# Kryptolebias marmoratus XP_017264099.1 protein deglycase DJ-1

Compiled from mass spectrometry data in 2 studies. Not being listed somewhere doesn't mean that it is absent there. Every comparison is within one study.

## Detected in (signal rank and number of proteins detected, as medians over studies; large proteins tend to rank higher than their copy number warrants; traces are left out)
forebrain | #140 of 1200 (1 study)
gonad | #94 of 370 (1 study)
liver | #170 of 800 (1 study)
brain | #220 of 810 (1 study)